== Trypanosoma cruzi Putative proteasome beta 3 subunit (C4B63_112g19) [A0A2V2UWV1] ==

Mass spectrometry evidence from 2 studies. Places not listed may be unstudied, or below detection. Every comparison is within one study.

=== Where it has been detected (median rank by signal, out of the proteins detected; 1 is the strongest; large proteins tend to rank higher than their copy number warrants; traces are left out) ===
cultured cells (Trypanosoma cruzi with Rattus norvegicus) [no. 860 of 3100 (1 study)]
trypomastigotes [no. 800 of 2300 (1 study)]
cultured cells [no. 1200 of 3200 (1 study)]

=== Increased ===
metacyclic trypomastigotes vs epimastigotes [Trypanosoma cruzi Sylvio X10 metacyclic trypomastigotes purified from culture vs Trypanosoma cruzi Sylvio X10 epimastigotes from axenic culture]: 1.8x (n=4)
amastigotes vs epimastigotes [Trypanosoma cruzi Sylvio X10 amastigotes purified from infected H9-C2 cardiomyocyte cultures vs Trypanosoma cruzi Sylvio X10 epimastigotes from axenic culture]: 1.7x (n=4)
cell-derived trypomastigotes vs epimastigotes [Trypanosoma cruzi Sylvio X10 cell culture-derived trypomastigotes from infected H9-C2 cardiomyocyte cultures vs Trypanosoma cruzi Sylvio X10 epimastigotes from axenic culture]: 1.7x (n=4)